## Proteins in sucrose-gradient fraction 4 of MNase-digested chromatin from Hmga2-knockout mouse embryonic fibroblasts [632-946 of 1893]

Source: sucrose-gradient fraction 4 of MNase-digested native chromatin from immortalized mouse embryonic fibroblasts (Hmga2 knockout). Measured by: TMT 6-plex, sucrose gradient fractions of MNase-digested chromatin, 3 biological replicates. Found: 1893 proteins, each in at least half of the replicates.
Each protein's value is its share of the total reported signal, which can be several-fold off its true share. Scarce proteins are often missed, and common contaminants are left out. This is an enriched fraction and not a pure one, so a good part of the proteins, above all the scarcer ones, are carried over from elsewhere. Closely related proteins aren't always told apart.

• RTRAF [Q9CQE8] — 0.029%, known location: nucleus and cytoplasm
• Btaf1 [E9QAE3] — 0.029%
• Mmp14 [P53690] — 0.029%, known location: cell membrane and melanosome
• Rpl7 [P14148] — 0.029%, known location: cytoplasm
• Upf2 [A2AT37] — 0.029%, known location: cytoplasm and perinuclear region
• Eed [Q921E6] — 0.029%, known location: nucleus and chromosome
• Nifk [Q91VE6] — 0.029%, known location: nucleus and nucleolus
• Atp5po [Q9DB20] — 0.029%, known location: mitochondrion
• Cops6 [O88545] — 0.029%, known location: cytoplasm and nucleus
• Hexb [P20060] — 0.029%, known location: lysosome and cytoplasmic vesicle
• Mov10 [P23249] — 0.029%, known location: cytoplasm and p-body
• Scaf11 [E9PZM7] — 0.029%
• Brd3 [Q8K2F0] — 0.029%, known location: nucleus and chromosome
• Naca [P70670] — 0.029%, known location: cytoplasm and nucleus
• Fhl1 [P97447] — 0.029%, known location: cytoplasm and nucleus
• Tmed9 [Q99KF1] — 0.028%, known location: endoplasmic reticulum and Golgi
• H1-0 [P10922] — 0.028%, known location: nucleus and chromosome
• Lyar [Q08288] — 0.028%, known location: nucleus and nucleolus
• Rpl22 [P67984] — 0.028%, known location: cytoplasm
• Parva [Q9EPC1] — 0.028%, known location: cell junction and focal adhesion
• Pdap1 [Q3UHX2] — 0.028%
• Nfix [P70257] — 0.028%, known location: nucleus
• Clasp2 [Q8BRT1] — 0.028%, known location: cytoplasm and cytoskeleton
• Nxt1/Nxt2 [Q9QZV9] — 0.027%, known location: nucleus and cytoplasm
• Ppie [Q9QZH3] — 0.027%, known location: nucleus
• Anp32b [Q9EST5] — 0.027%, known location: nucleus
• Luc7l2 [Q7TNC4] — 0.027%, known location: nucleus and nucleoplasm
• Nup98 [Q6PFD9] — 0.027%, known location: nucleus and nuclear pore complex
• Dnajc13 [G3X922] — 0.027%
• Rps13 [P62301] — 0.027%, known location: cytoplasm and nucleus
• Aqr [Q8CFQ3] — 0.027%, known location: nucleus and nucleoplasm
• Rpl18 [P35980] — 0.027%, known location: cytoplasm and cytosol
• Srsf11 [Q3UIX4] — 0.027%
• Capzb [P47757] — 0.027%, known location: cytoplasm and cytoskeleton
• Rpl13 [P47963] — 0.027%, known location: cytoplasm
• Pin4 [Q9CWW6] — 0.027%, known location: nucleus and nucleolus
• Xab2 [Q9DCD2] — 0.027%, known location: nucleus
• Actr1a [P61164] — 0.026%, known location: cytoplasm and cytoskeleton
• Vcl [Q64727] — 0.026%, known location: cell membrane and cell junction
• Gnb1 [P62874] — 0.026%
• Napa [Q9DB05] — 0.026%, known location: cell membrane
• Ubp1 [Q811S7] — 0.026%, known location: nucleus
• Gar1 [Q9CY66] — 0.026%, known location: nucleus and nucleolus
• Syne2 [Q6ZWQ0] — 0.026%, known location: nucleus and sarcoplasmic reticulum membrane
• Ash2l [Q91X20] — 0.026%, known location: nucleus
• Dnajc9 [Q91WN1] — 0.026%, known location: nucleus and cytoplasm
• Rpl27a [P14115] — 0.026%, known location: cytoplasm
• Smad4 [P97471] — 0.026%, known location: cytoplasm and nucleus
• Frg1 [P97376] — 0.026%, known location: nucleus and cajal body
• Mrrf [Q9D6S7] — 0.026%, known location: mitochondrion
• Por [P37040] — 0.026%, known location: endoplasmic reticulum
• Fbxo38 [Q8BMI0] — 0.026%, known location: cytoplasm and cytosol
• Gsn [P13020] — 0.026%, known location: cytoplasm and cytoskeleton
• Btf3 [Q64152] — 0.026%, known location: cytoplasm and nucleus
• Utrn [E9Q6R7] — 0.025%
• Nploc4 [P60670] — 0.025%, known location: cytoplasm and cytosol
• Cops5 [O35864] — 0.025%, known location: cytoplasm and cytosol
• Rrs1 [Q9CYH6] — 0.025%, known location: nucleus and nucleolus
• Hexa [P29416] — 0.025%, known location: lysosome
• Aifm1 [Q9Z0X1] — 0.025%, known location: mitochondrion and cytoplasm
• Cdh2 [P15116] — 0.025%, known location: cell membrane and sarcolemma
• Cpsf2 [O35218] — 0.025%, known location: nucleus
• Rpl21 [O09167] — 0.025%, known location: cytoplasm and cytosol
• Acox1 [Q9R0H0] — 0.025%, known location: peroxisome
• Rab18 [P35293] — 0.025%, known location: endoplasmic reticulum and Golgi
• Rad18 [Q9QXK2] — 0.025%, known location: nucleus and cytoplasm
• Tomm70 [Q9CZW5] — 0.024%, known location: mitochondrion
• Ccdc86 [Q9JJ89] — 0.024%, known location: nucleus and chromosome
• Rps23 [P62267] — 0.024%, known location: cytoplasm and cytosol
• Gps1 [Q99LD4] — 0.024%, known location: cytoplasm and nucleus
• Strap [Q9Z1Z2] — 0.024%, known location: cytoplasm and nucleus
• Rpl19 [P84099] — 0.024%, known location: cytoplasm
• Ehmt2 [Q9Z148] — 0.024%, known location: nucleus and chromosome
• Anxa4 [P97429] — 0.024%, known location: zymogen granule membrane
• Actc1/Acta1 [P68033] — 0.024%, known location: cytoplasm and cytoskeleton
• Lrrfip1 [Q3UZ39] — 0.024%, known location: nucleus and cytoplasm
• Msh3 [P13705] — 0.024%
• Chmp4b [Q9D8B3] — 0.024%, known location: cytoplasm and cytosol
• Rpl15 [Q9CZM2] — 0.024%, known location: cytoplasm
• Ahctf1 [Q8CJF7] — 0.024%, known location: chromosome and centromere
• Cbx3 [P23198] — 0.024%, known location: nucleus
• Arhgap5 [P97393] — 0.024%, known location: cytoplasm and cell membrane
• Sec13 [Q9D1M0] — 0.024%, known location: cytoplasmic vesicle and copii-coated vesicle membrane
• Ncam1 [P13595] — 0.024%, known location: cell membrane
• Brk1 [Q91VR8] — 0.024%, known location: cytoplasm and cytoskeleton
• Eif5a [P63242] — 0.024%, known location: cytoplasm and nucleus
• Rnaseh2a [Q9CWY8] — 0.024%, known location: nucleus
• Morc2a [Q69ZX6] — 0.023%, known location: nucleus and cytoplasm
• Rpl13a [P19253] — 0.023%, known location: cytoplasm
• Hmgn5 [Q9JL35] — 0.023%, known location: nucleus
• Srsf5 [O35326] — 0.023%, known location: nucleus
• Ercc6l [Q8BHK9] — 0.023%, known location: chromosome and centromere
• Rpf2 [Q9JJ80] — 0.023%, known location: nucleus and nucleolus
• Bend3 [Q6PAL0] — 0.023%, known location: nucleus and nucleolus
• Nup107 [Q8BH74] — 0.023%, known location: nucleus and nuclear pore complex
• Q80X32 (UPF0461 protein C5orf24 homolog) — 0.023%
• Rpl24 [Q8BP67] — 0.023%, known location: cytoplasm
• Rps21 [Q9CQR2] — 0.023%, known location: cytoplasm and cytosol
• H1-2 [P15864] — 0.023%, known location: nucleus and chromosome
• Eif4h [Q9WUK2] — 0.023%, known location: cytoplasm and perinuclear region
• Slc25a24 [Q8BMD8] — 0.023%, known location: mitochondrion
• Ppil4 [Q9CXG3] — 0.023%, known location: nucleus
• Rplp1 [P47955] — 0.023%
• Wtap [Q9ER69] — 0.022%, known location: nucleus and nucleoplasm
• Calr [P14211] — 0.022%, known location: endoplasmic reticulum and cytoplasm
• Msh6 [P54276] — 0.022%, known location: nucleus and chromosome
• Ogt [Q8CGY8] — 0.022%, known location: cytoplasm and nucleus
• Cnn2 [Q08093] — 0.022%
• Tmed7 [E9Q7G1] — 0.022%
• Atp6v1b2 [P62814] — 0.022%, known location: apical cell membrane and melanosome
• Eif5 [P59325] — 0.022%, known location: cytoplasm
• Edc4 [Q3UJB9] — 0.022%, known location: cytoplasm and p-body
• Timm8a1/Timm8a2 [Q9WVA2] — 0.022%, known location: mitochondrion
• A430005L14Rik [Q80WR5] — 0.022%, known location: nucleus
• Ppp1r21 [Q3TDD9] — 0.022%, known location: early endosome
• Cggbp1 [Q8BHG9] — 0.022%, known location: nucleus
• Ube2i [P63280] — 0.022%, known location: nucleus and cytoplasm
• Dst [Q91ZU6] — 0.022%, known location: cytoplasm and cytoskeleton
• Calm3/Calm2/Calm1/… [P0DP28] — 0.021%, known location: cytoplasm and cytoskeleton
• Srsf10 [Q9R0U0] — 0.021%, known location: nucleus
• Dazap1 [Q9JII5] — 0.021%, known location: cytoplasm and nucleus
• Nsun2 [Q1HFZ0] — 0.021%, known location: nucleus and nucleolus
• Glipr2 [Q9CYL5] — 0.021%, known location: Golgi
• Eml4 [Q3UMY5] — 0.021%, known location: cytoplasm and cytoskeleton
• Larp7 [Q05CL8] — 0.021%, known location: nucleus and nucleoplasm
• Ywhae [P62259] — 0.021%, known location: nucleus and cytoplasm
• Trps1 [Q925H1] — 0.021%, known location: nucleus
• Rpl8 [P62918] — 0.021%, known location: cytoplasm
• Rnf2 [Q9CQJ4] — 0.021%, known location: nucleus and cytoplasm
• Fmr1 [P35922] — 0.021%, known location: cytoplasm and cytoplasmic ribonucleoprotein granule
• Marcks [P26645] — 0.021%, known location: cell membrane and cytoplasm
• Dhx29 [Q6PGC1] — 0.021%, known location: cytoplasm
• Akap8 [Q9DBR0] — 0.021%, known location: nucleus and nucleolus
• Lgals3 [P16110] — 0.021%, known location: cytoplasm and nucleus
• Ctnnd1 [P30999] — 0.021%, known location: cell junction and adherens junction
• Bzw1 [Q9CQC6] — 0.021%
• Tpm1 [P58771] — 0.021%, known location: cytoplasm and cytoskeleton
• Tnks1bp1 [P58871] — 0.021%, known location: nucleus and cytoplasm
• Dlg1 [Q811D0] — 0.021%, known location: cell membrane and basolateral cell membrane
• Rab2a/Rab2b [P53994] — 0.021%, known location: endoplasmic reticulum and melanosome
• Prpf4 [Q9DAW6] — 0.021%, known location: nucleus
• Ppp1cb [P62141] — 0.021%, known location: cytoplasm and nucleus
• Rab1b [Q9D1G1] — 0.02%, known location: cytoplasm and membrane
• Rps15a [P62245] — 0.02%, known location: cytoplasm and nucleus
• Bysl [O54825] — 0.02%, known location: cytoplasm and nucleus
• Ergic1 [Q9DC16] — 0.02%, known location: endoplasmic reticulum and Golgi
• Snrpe [P62305] — 0.02%, known location: cytoplasm and cytosol
• Smc5 [Q8CG46] — 0.02%, known location: nucleus and chromosome
• Rpl14 [Q9CR57] — 0.02%, known location: cytoplasm
• Lsm14a [Q8K2F8] — 0.02%, known location: cytoplasm and p-body
• Tagln [P37804] — 0.02%, known location: cytoplasm
• Cops7a [Q9CZ04] — 0.02%, known location: cytoplasm and nucleus
• Rpl34 [Q9D1R9] — 0.02%, known location: cytoplasm and cytosol
• Rbm22 [Q8BHS3] — 0.02%, known location: nucleus and cytoplasm
• Lars1 [Q8BMJ2] — 0.02%, known location: cytoplasm
• Cops3 [O88543] — 0.02%, known location: cytoplasm and nucleus
• Prrx1 [P63013] — 0.02%, known location: nucleus
• Prc1 [Q99K43] — 0.02%, known location: nucleus and cytoplasm
• Rnf40 [Q3U319] — 0.02%, known location: nucleus
• Atp2a2 [O55143] — 0.02%, known location: endoplasmic reticulum and sarcoplasmic reticulum membrane
• Ifitm3 [Q9CQW9] — 0.02%, known location: cell membrane and late endosome membrane
• Rbm14 [Q8C2Q3] — 0.02%, known location: nucleus and nucleolus
• Sec23a [Q01405] — 0.02%, known location: cytoplasmic vesicle and copii-coated vesicle membrane
• Septin8 [Q8CHH9] — 0.02%, known location: cytoplasm and cytoskeleton
• Myef2 [Q8C854] — 0.02%, known location: nucleus
• Naa20 [P61600] — 0.02%, known location: cytoplasm and nucleus
• Prp4k [Q61136] — 0.02%, known location: nucleus and chromosome
• Mrc2 [Q64449] — 0.02%, known location: membrane
• Sf3b6 [P59708] — 0.02%, known location: nucleus
• Fkbp3 [Q62446] — 0.02%, known location: nucleus
• Sbds [P70122] — 0.02%, known location: cytoplasm and nucleus
• Atp5f1c [Q91VR2] — 0.019%, known location: mitochondrion
• Hspe1 [Q64433] — 0.019%, known location: mitochondrion
• Znf207 [Q9JMD0] — 0.019%, known location: nucleus and chromosome
• Hdac6 [Q9Z2V5] — 0.019%, known location: cytoplasm and cytoskeleton
• Cdc40 [Q9DC48] — 0.019%, known location: nucleus
• Flnc [Q8VHX6] — 0.019%, known location: cytoplasm and membrane
• Hdgfl2 [Q3UMU9] — 0.019%, known location: cytoplasm and nucleus
• C1qbp [O35658] — 0.019%, known location: mitochondrion and nucleus
• Myo1c [Q9WTI7] — 0.019%, known location: cytoplasm and nucleus
• Morc3 [F7BJB9] — 0.019%, known location: nucleus and nucleoplasm
• Rpp40 [Q8R1F9] — 0.019%, known location: nucleus and nucleolus
• Sirt6 [P59941] — 0.019%, known location: nucleus and chromosome
• Rps24 [P62849] — 0.019%, known location: cytoplasm and nucleus
• Cux1 [P53564] — 0.019%, known location: nucleus
• Eif3b [Q8JZQ9] — 0.019%, known location: cytoplasm and stress granule
• Snrnp40 [Q6PE01] — 0.019%, known location: nucleus
• Ldb1 [P70662] — 0.019%, known location: nucleus
• Glg1 [Q61543] — 0.019%, known location: cell membrane and Golgi
• Dynll1 [P63168] — 0.018%, known location: cytoplasm and cytoskeleton
• Rps26 [P62855] — 0.018%, known location: cytoplasm and cytosol
• Cnpy2 [Q9QXT0] — 0.018%, known location: endoplasmic reticulum
• Ktn1 [F8VQC7] — 0.018%
• Idh3b [Q91VA7] — 0.018%
• Dimt1 [Q9D0D4] — 0.018%, known location: nucleus and nucleoplasm
• Haus1 [Q8BHX1] — 0.018%, known location: cytoplasm and cytoskeleton
• Capza2 [P47754] — 0.018%
• Cox5b [P19536] — 0.018%, known location: mitochondrion
• D8Ertd738e [Q8R1F0] — 0.018%
• Copa [Q8CIE6] — 0.018%, known location: cytoplasm and Golgi
• Sqstm1 [Q64337] — 0.018%, known location: cytoplasmic vesicle and autophagosome
• Map1lc3b [Q9CQV6] — 0.018%, known location: cytoplasmic vesicle and autophagosome membrane
• Nsmce3 [Q9CPR8] — 0.018%, known location: cytoplasm and nucleus
• Aco2 [Q99KI0] — 0.018%, known location: mitochondrion
• Morf4l1 [P60762] — 0.018%, known location: nucleus
• Hnrnph2 [P70333] — 0.018%, known location: nucleus and nucleoplasm
• Hmgn3 [Q9DCB1] — 0.018%, known location: nucleus
• Rbbp5 [Q8BX09] — 0.018%, known location: nucleus
• Tln2 [Q71LX4] — 0.018%, known location: cytoplasm and cell junction
• Naa10 [Q9QY36] — 0.018%, known location: cytoplasm and nucleus
• Ubap2 [Q91VX2] — 0.018%, known location: nucleus and chromosome
• Pold1 [P52431] — 0.018%, known location: nucleus
• Mtx2 [O88441] — 0.018%, known location: mitochondrion
• Got2 [P05202] — 0.018%, known location: mitochondrion and cell membrane
• Arl6ip5 [Q8R5J9] — 0.018%, known location: endoplasmic reticulum and cell membrane
• Sypl1 [O09117] — 0.018%, known location: cytoplasmic vesicle membrane and melanosome
• Ccnb1 [P24860] — 0.018%, known location: cytoplasm and nucleus
• Zfp91 [Q62511] — 0.018%, known location: nucleus
• Eif3h [Q91WK2] — 0.017%, known location: cytoplasm
• Rps27l [Q6ZWY3] — 0.017%
• Cetn2 [Q9R1K9] — 0.017%, known location: cytoplasm and cytoskeleton
• Cox4i1 [P19783] — 0.017%, known location: mitochondrion
• Fkbp2 [P45878] — 0.017%, known location: endoplasmic reticulum
• Farsb [Q9WUA2] — 0.017%, known location: cytoplasm
• Tubb5/Tubb2b/Tubb2a [P99024] — 0.017%, known location: cytoplasm and cytoskeleton
• Nucks1 [Q80XU3] — 0.017%, known location: nucleus and chromosome
• Lrrc47 [Q505F5] — 0.017%
• Nelfb [Q8C4Y3] — 0.017%, known location: nucleus
• Mre11 [Q61216] — 0.017%, known location: nucleus and chromosome
• Ctnnb1 [Q02248] — 0.017%, known location: cytoplasm and nucleus
• Banf1 [O54962] — 0.017%, known location: nucleus and chromosome
• Mysm1 [Q69Z66] — 0.017%, known location: nucleus and cytoplasm
• Carmil1 [Q6EDY6] — 0.017%, known location: cytoplasm and cytoskeleton
• Atp5pd [Q9DCX2] — 0.017%, known location: mitochondrion
• Epb41l3 [Q9WV92] — 0.017%, known location: cytoplasm and cytoskeleton
• Hadh [Q61425] — 0.017%, known location: mitochondrion and nucleus
• Flii [Q9JJ28] — 0.017%, known location: nucleus and cytoplasm
• Rpa1 [Q8VEE4] — 0.017%, known location: nucleus and pml body
• Arglu1 [Q3UL36] — 0.017%, known location: nucleus and chromosome
• Actn1 [Q7TPR4] — 0.017%, known location: cytoplasm and cytoskeleton
• Nfic [P70255] — 0.017%, known location: nucleus
• Atl3 [Q91YH5] — 0.017%, known location: endoplasmic reticulum
• Prpf3 [Q922U1] — 0.017%, known location: nucleus
• Hadha [Q8BMS1] — 0.017%, known location: mitochondrion
• Reep5 [Q60870] — 0.017%, known location: endoplasmic reticulum and sarcoplasmic reticulum membrane
• Tpm3 [P21107] — 0.017%, known location: cytoplasm and cytoskeleton
• Mcfd2 [Q8K5B2] — 0.017%, known location: endoplasmic reticulum and Golgi
• Lsm12 [Q9D0R8] — 0.017%, known location: cytoplasm
• Morf4l2 [Q9R0Q4] — 0.017%, known location: nucleus
• Espl1 [P60330] — 0.017%, known location: cytoplasm and nucleus
• Dhx36 [Q8VHK9] — 0.016%, known location: nucleus and cytoplasm
• Srsf9 [Q9D0B0] — 0.016%, known location: nucleus
• Ly75 [Q60767] — 0.016%, known location: membrane
• Aldh18a1 [Q9Z110] — 0.016%, known location: mitochondrion
• Ap2a1 [P17426] — 0.016%, known location: cell membrane and membrane
• Itga3 [Q62470] — 0.016%, known location: cell membrane and cell projection
• Atp6v1e1 [P50518] — 0.016%, known location: apical cell membrane and cytoplasmic vesicle
• Zbtb7a [O88939] — 0.016%, known location: nucleus
• Kpna4 [O35343] — 0.016%, known location: cytoplasm and nucleus
• Supv3l1 [Q80YD1] — 0.016%, known location: nucleus and mitochondrion
• Oxct1 [Q9D0K2] — 0.016%, known location: mitochondrion
• Bud31 [Q6PGH1] — 0.016%, known location: nucleus
• Mthfd2 [P18155] — 0.016%, known location: mitochondrion
• Tm9sf2 [P58021] — 0.016%, known location: endosome membrane and Golgi
• Ap2s1 [P62743] — 0.016%, known location: cell membrane and membrane
• Rhoa [Q9QUI0] — 0.016%, known location: cell membrane and cytoplasm
• Nup160 [Q9Z0W3] — 0.016%, known location: nucleus and nuclear pore complex
• Poglut2 [Q9JHP7] — 0.016%, known location: endoplasmic reticulum
• Rras2 [P62071] — 0.016%, known location: cell membrane and Golgi
• Rpn2 [Q9DBG6] — 0.016%, known location: endoplasmic reticulum
• Rpl36a [P83882] — 0.016%, known location: cytoplasm
• Rpl35a [O55142] — 0.016%, known location: cytoplasm
• Sp1 [O89090] — 0.016%, known location: nucleus and cytoplasm
• Cox6c [Q9CPQ1] — 0.016%, known location: mitochondrion
• Lman2 [Q9DBH5] — 0.016%, known location: Golgi
• Arhgef2 [Q60875] — 0.016%, known location: cytoplasm and cytoskeleton
• Ywhaz [P63101] — 0.016%, known location: cytoplasm and melanosome
• Wdr3 [Q8BHB4] — 0.016%, known location: nucleus and nucleolus
• Cdca2 [Q14B71] — 0.016%, known location: nucleus
• Bop1 [P97452] — 0.016%, known location: nucleus and nucleolus
• Trip10 [Q8CJ53] — 0.015%, known location: cytoplasm and cytoskeleton
• Prrc2a [Q7TSC1] — 0.015%, known location: cytoplasm and nucleus
• Tma16 [Q9CR02] — 0.015%, known location: nucleus
• Gng12 [Q9DAS9] — 0.015%, known location: cell membrane
• Thy1 [P01831] — 0.015%, known location: cell membrane
• Crnkl1 [P63154] — 0.015%, known location: nucleus
• Cdc42 [P60766] — 0.015%, known location: cell membrane and midbody
• Rrp9 [Q91WM3] — 0.015%, known location: nucleus and nucleolus
• Upf3b [Q3ULL6] — 0.015%
• Brd2 [Q7JJ13] — 0.015%, known location: nucleus and chromosome
• Ubr2 [Q6WKZ8] — 0.015%, known location: nucleus and chromosome
• Znf326 [O88291] — 0.015%, known location: nucleus
• Nup85 [Q8R480] — 0.015%, known location: nucleus and nuclear pore complex
• Eif3i [Q9QZD9] — 0.015%, known location: cytoplasm
• Pdcd6ip [Q9WU78] — 0.015%, known location: cytoplasm and cytosol
• Pgk1 [P09411] — 0.015%, known location: cytoplasm and cytosol
• Ezh2 [Q61188] — 0.015%, known location: nucleus and chromosome
• Crat [P47934] — 0.015%, known location: endoplasmic reticulum and peroxisome
• Copb2 [O55029] — 0.015%, known location: cytoplasm and cytosol
• Rbm45 [Q8BHN5] — 0.015%, known location: cytoplasm and nucleus
• Nsd3 [Q6P2L6] — 0.015%, known location: nucleus and chromosome
• Myadm [O35682] — 0.015%, known location: membrane
• Uqcrc1 [Q9CZ13] — 0.015%, known location: mitochondrion
• Hp1bp3 [Q3TEA8] — 0.014%, known location: nucleus and chromosome
• Rab14 [Q91V41] — 0.014%, known location: recycling endosome and early endosome membrane
• Nbn [Q9R207] — 0.014%, known location: nucleus and chromosome
• Ldha [P06151] — 0.014%, known location: cytoplasm
• Fau [P62867] — 0.014%
• Rpp30 [O88796] — 0.014%, known location: nucleus and nucleolus
• Gtpbp4 [Q99ME9] — 0.014%, known location: nucleus and nucleolus
• Usp3 [Q91W36] — 0.014%, known location: nucleus and cytoplasm
• Dnajb1 [Q9QYJ3] — 0.014%, known location: cytoplasm and nucleus
• S100a11 [P50543] — 0.014%, known location: cytoplasm and nucleus
• Picalm [Q7M6Y3] — 0.014%, known location: cell membrane and membrane
• Cobll1 [Q3UMF0] — 0.014%